**Tc00.1047053507769.30 – Bromo domain-containing protein, Trypanosoma cruzi**

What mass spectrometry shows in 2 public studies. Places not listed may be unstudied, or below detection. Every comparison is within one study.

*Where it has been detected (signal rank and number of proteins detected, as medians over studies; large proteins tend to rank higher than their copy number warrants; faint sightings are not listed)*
- amastigotes	rank 320 of 4700 (1 study)
- trypomastigotes	rank 340 of 3400 (1 study)
- epimastigotes	rank 600 of 7500 (1 study)
- cultured cells	rank 460 of 1900 (1 study)
- cultured cells	rank 1200 of 1900 (1 study)